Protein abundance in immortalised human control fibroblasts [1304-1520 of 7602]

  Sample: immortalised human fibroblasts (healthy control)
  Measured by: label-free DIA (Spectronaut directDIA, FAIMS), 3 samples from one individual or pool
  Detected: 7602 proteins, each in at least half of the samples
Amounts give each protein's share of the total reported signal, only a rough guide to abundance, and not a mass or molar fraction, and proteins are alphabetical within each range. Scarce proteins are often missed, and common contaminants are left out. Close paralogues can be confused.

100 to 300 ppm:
  ABCB6 – ATP-binding cassette sub-family B member 6
  ACBD3 – Golgi resident protein GCP60
  AKR1B1 – Aldo-keto reductase family 1 member B1
  ATP5MK – ATP synthase F(0) complex subunit k, mitochondrial
  ATP6V1E1 – V-type proton ATPase subunit E 1
  CAPZA1 – F-actin-capping protein subunit alpha-1
  CDC73 – Parafibromin
  CDK11B – Cyclin-dependent kinase 11B
  COX20 – Cytochrome c oxidase assembly protein COX20, mitochondrial
  CSNK2A1 – Casein kinase II subunit alpha
  CSTB – Cystatin-B
  CTPS1 – CTP synthase 1
  CYFIP1 – Cytoplasmic FMR1-interacting protein 1
  DDX54 – ATP-dependent RNA helicase DDX54
  DNAJA2 – DnaJ homolog subfamily A member 2
  DNAJC13 – DnaJ homolog subfamily C member 13
  DYNC1I2 – Cytoplasmic dynein 1 intermediate chain 2
  DYNC1LI1 – Cytoplasmic dynein 1 light intermediate chain 1
  EIF4E – Eukaryotic translation initiation factor 4E
  ERGIC1 – Endoplasmic reticulum-Golgi intermediate compartment protein 1
  EXOSC4 – Exosome complex component RRP41
  FAM162A – Protein FAM162A
  FBLN2 – Fibulin-2
  FERMT2 – Fermitin family homolog 2
  FHL2 – Four and a half LIM domains protein 2
  FZD2 – Frizzled-2
  G3BP2 – Ras GTPase-activating protein-binding protein 2
  GATD3 – Glutamine amidotransferase-like class 1 domain-containing protein 3, mitochondrial
  HK2 – Hexokinase-2
  IDH3B – Isocitrate dehydrogenase [NAD] subunit beta, mitochondrial
  LACTB – Serine beta-lactamase-like protein LACTB, mitochondrial
  LEMD2 – LEM domain-containing protein 2
  LSM7 – U6 snRNA-associated Sm-like protein LSm7
  MAVS – Mitochondrial antiviral-signaling protein
  MRPL34 – Large ribosomal subunit protein bL34m
  MRPL41 – Large ribosomal subunit protein mL41
  MRPL44 – Large ribosomal subunit protein mL44
  NAGK – N-acetyl-D-glucosamine kinase
  NAPG – Gamma-soluble NSF attachment protein
  NDUFA5 – NADH dehydrogenase [ubiquinone] 1 alpha subcomplex subunit 5
  NDUFB3 – NADH dehydrogenase [ubiquinone] 1 beta subcomplex subunit 3
  NDUFB4 – NADH dehydrogenase [ubiquinone] 1 beta subcomplex subunit 4
  NDUFB9 – NADH dehydrogenase [ubiquinone] 1 beta subcomplex subunit 9
  NECTIN2 – Nectin-2
  NHP2 – H/ACA ribonucleoprotein complex subunit 2
  NIFK – MKI67 FHA domain-interacting nucleolar phosphoprotein
  NIPSNAP3A – Protein NipSnap homolog 3A
  NUP85 – Nuclear pore complex protein Nup85
  PCMT1 – Protein-L-isoaspartate(D-aspartate) O-methyltransferase
  PDCD10 – Programmed cell death protein 10
  PDGFRB – Platelet-derived growth factor receptor beta
  PDS5A – Sister chromatid cohesion protein PDS5 homolog A
  PELP1 – Proline-, glutamic acid- and leucine-rich protein 1
  POLR2A – DNA-directed RNA polymerase II subunit RPB1
  POLR2B – DNA-directed RNA polymerase II subunit RPB2
  POLR2C – DNA-directed RNA polymerase II subunit RPB3
  PPA1 – Inorganic pyrophosphatase
  PPA2 – Inorganic pyrophosphatase 2, mitochondrial
  PPIE – Peptidyl-prolyl cis-trans isomerase E
  PPP1R18 – Phostensin
  PRMT5 – Protein arginine N-methyltransferase 5
  PSMB5 – Proteasome subunit beta type-5
  PSMD4 – 26S proteasome non-ATPase regulatory subunit 4
  PTRH2 – Peptidyl-tRNA hydrolase 2, mitochondrial
  RACGAP1 – Rac GTPase-activating protein 1
  RAP2A – Ras-related protein Rap-2a
  RFC5 – Replication factor C subunit 5
  RRM2 – Ribonucleoside-diphosphate reductase subunit M2
  RSU1 – Ras suppressor protein 1
  SAE1 – SUMO-activating enzyme subunit 1
  SARS1 – Serine--tRNA ligase, cytoplasmic
  SART1 – U4/U6.U5 tri-snRNP-associated protein 1
  SLC25A12 – Electrogenic aspartate/glutamate antiporter SLC25A12, mitochondrial
  SLC25A22 – Mitochondrial glutamate carrier 1
  SMC4 – Structural maintenance of chromosomes protein 4
  SPCS3 – Signal peptidase complex subunit 3
  SPTLC2 – Serine palmitoyltransferase 2
  SRSF5 – Serine/arginine-rich splicing factor 5
  STAG2 – Cohesin subunit SA-2
  TBL2 – Transducin beta-like protein 2
  TGFBI – Transforming growth factor-beta-induced protein ig-h3
  TP53BP1 – TP53-binding protein 1
  TPBG – Trophoblast glycoprotein
  TPP2 – Tripeptidyl-peptidase 2
  TRMT10C – tRNA methyltransferase 10 homolog C
  UAP1 – UDP-N-acetylhexosamine pyrophosphorylase
  UBAP2L – Ubiquitin-associated protein 2-like
  UQCR10 – Cytochrome b-c1 complex subunit 9
  USP5 – Ubiquitin carboxyl-terminal hydrolase 5
  USP7 – Ubiquitin carboxyl-terminal hydrolase 7
  UTP15 – U3 small nucleolar RNA-associated protein 15 homolog
  VAMP2 – Vesicle-associated membrane protein 2
  VASN – Vasorin
  VRK1 – Serine/threonine-protein kinase VRK1
  WDR3 – WD repeat-containing protein 3
  ZC3HAV1 – Zinc finger CCCH-type antiviral protein 1
  ZMPSTE24 – CAAX prenyl protease 1 homolog

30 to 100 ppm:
  A0AAG2SUK6 – Large ribosomal subunit protein uL23m
  ABCF2 – ATP-binding cassette sub-family F member 2
  ABHD12 – Lysophosphatidylserine lipase ABHD12
  ACOT2 – Acyl-coenzyme A thioesterase 2, mitochondrial
  ACOT7 – Cytosolic acyl coenzyme A thioester hydrolase
  ADD1 – Alpha-adducin
  ADD3 – Gamma-adducin
  AHCTF1 – Protein ELYS
  ARHGAP1 – Rho GTPase-activating protein 1
  ATP13A1 – Endoplasmic reticulum transmembrane helix translocase
  ATP6V1G1 – V-type proton ATPase subunit G 1
  CAD – Multifunctional protein CAD
  CCAR1 – Cell division cycle and apoptosis regulator protein 1
  CD276 – CD276 antigen
  CKAP5 – Cytoskeleton-associated protein 5
  CLDN11 – Claudin-11
  CLINT1 – Clathrin interactor 1
  CNDP2 – Cytosolic non-specific dipeptidase
  COL8A1 – Collagen alpha-1(VIII) chain
  CPNE1 – Copine-1
  CUL2 – Cullin-2
  DAG1 – Dystroglycan 1
  DDX56 – Probable ATP-dependent RNA helicase DDX56
  DHRS4 – Dehydrogenase/reductase SDR family member 4
  DIMT1 – Dimethyladenosine transferase
  DNAJA3 – DnaJ homolog subfamily A member 3, mitochondrial
  DPYSL3 – Dihydropyrimidinase-related protein 3
  DRG1 – Developmentally-regulated GTP-binding protein 1
  DYNLRB1 – Dynein light chain roadblock-type 1
  ECI2 – Enoyl-CoA delta isomerase 2
  EFHD2 – EF-hand domain-containing protein D2
  EIF2A – Eukaryotic translation initiation factor 2A
  ESYT2 – Extended synaptotagmin-2
  EXOSC5 – Exosome complex component RRP46
  EXOSC8 – Exosome complex component RRP43
  FARSA – Phenylalanine--tRNA ligase alpha subunit
  GAR1 – H/ACA ribonucleoprotein complex subunit 1
  GCN1 – Stalled ribosome sensor GCN1
  GNAI3 – Guanine nucleotide-binding protein G(i) subunit alpha-3
  GNB4 – Guanine nucleotide-binding protein subunit beta-4
  GOLGA2 – Golgin subfamily A member 2
  H3-7 – Histone H3-7
  HMGA1 – High mobility group protein HMG-I/HMG-Y
  HTT – Huntingtin
  IDH3G – Isocitrate dehydrogenase [NAD] subunit gamma, mitochondrial
  IWS1 – Protein IWS1 homolog
  KANK2 – KN motif and ankyrin repeat domain-containing protein 2
  KRT18 – Keratin, type I cytoskeletal 18
  LARP1 – La-related protein 1
  LNPEP – Leucyl-cystinyl aminopeptidase
  LRRFIP2 – Leucine-rich repeat flightless-interacting protein 2
  MGAT1 – Alpha-1,3-mannosyl-glycoprotein 2-beta-N-acetylglucosaminyltransferase
  MRPL15 – Large ribosomal subunit protein uL15m
  MRPL21 – Large ribosomal subunit protein bL21m
  MRPL24 – Large ribosomal subunit protein uL24m
  MRPL38 – Large ribosomal subunit protein mL38
  MRPL54 – Large ribosomal subunit protein mL54
  MRPL9 – Large ribosomal subunit protein bL9m
  MYADM – Myeloid-associated differentiation marker
  NAA15 – N-alpha-acetyltransferase 15, NatA auxiliary subunit
  NANS – N-acetylneuraminate-9-phosphate synthase
  NDUFB10 – NADH dehydrogenase [ubiquinone] 1 beta subcomplex subunit 10
  NDUFS6 – NADH dehydrogenase [ubiquinone] iron-sulfur protein 6, mitochondrial
  NFIC – Nuclear factor 1 C-type
  NIBAN1 – Protein Niban 1
  NUP37 – Nucleoporin Nup37
  NUP54 – Nucleoporin p54
  NXF1 – Nuclear RNA export factor 1
  OPA1 – Dynamin-like GTPase OPA1, mitochondrial
  PAFAH1B2 – Platelet-activating factor acetylhydrolase IB subunit alpha2
  PC – Pyruvate carboxylase, mitochondrial
  PDIA5 – Protein disulfide-isomerase A5
  PLRG1 – Pleiotropic regulator 1
  POLR1C – DNA-directed RNA polymerases I and III subunit RPAC1
  POLR2E – DNA-directed RNA polymerases I, II, and III subunit RPABC1
  PPIH – Peptidyl-prolyl cis-trans isomerase H
  PRP4K – Serine/threonine-protein kinase PRP4 homolog
  PRPF4 – U4/U6 small nuclear ribonucleoprotein Prp4
  PSMD14 – 26S proteasome non-ATPase regulatory subunit 14
  PSMD5 – 26S proteasome non-ATPase regulatory subunit 5
  PTCD3 – Small ribosomal subunit protein mS39
  PUM3 – Pumilio homolog 3
  PWP2 – Periodic tryptophan protein 2 homolog
  RAB13 – Ras-related protein Rab-13
  RAB1A – Ras-related protein Rab-1A
  RAD21 – Double-strand-break repair protein rad21 homolog
  RAD50 – DNA repair protein RAD50
  RBM12 – RNA-binding protein 12
  RBMS2 – RNA-binding motif, single-stranded-interacting protein 2
  RCL1 – RNA 3'-terminal phosphate cyclase-like protein
  RPS15 – Small ribosomal subunit protein uS19
  RRP1B – Ribosomal RNA processing protein 1 homolog B
  SAMHD1 – Deoxynucleoside triphosphate triphosphohydrolase SAMHD1
  SCAF4 – SR-related and CTD-associated factor 4
  SEC13 – Protein SEC13 homolog
  SH3BP4 – SH3 domain-binding protein 4
  SLC25A4 – ADP/ATP translocase 1
  SLFN11 – Schlafen family member 11
  SMARCA1 – SWI/SNF-related matrix-associated actin-dependent regulator of chromatin subfamily A member 1
  SMARCE1 – SWI/SNF-related matrix-associated actin-dependent regulator of chromatin subfamily E member 1
  SMS – Spermine synthase
  SOAT1 – Sterol O-acyltransferase 1
  SOD1 – Superoxide dismutase [Cu-Zn]
  SRP68 – Signal recognition particle subunit SRP68
  SRP72 – Signal recognition particle subunit SRP72
  STAT3 – Signal transducer and activator of transcription 3
  STAU1 – Double-stranded RNA-binding protein Staufen homolog 1
  STING1 – Stimulator of interferon genes protein
  THOC2 – THO complex subunit 2
  TRIM25 – E3 ubiquitin/ISG15 ligase TRIM25
  TUSC3 – Dolichyl-diphosphooligosaccharide--protein glycosyltransferase subunit TUSC3
  UBE2D3/UBE2D2 – Ubiquitin-conjugating enzyme E2 D3
  UFD1 – Ubiquitin recognition factor in ER-associated degradation protein 1
  UQCRB – Cytochrome b-c1 complex subunit 7
  USP10 – Ubiquitin carboxyl-terminal hydrolase 10
  UTP20 – Small subunit processome component 20 homolog
  VPS29 – Vacuolar protein sorting-associated protein 29
  WDR12 – Ribosome biogenesis protein WDR12
  XAB2 – Pre-mRNA-splicing factor SYF1
  ZFPL1 – Zinc finger protein-like 1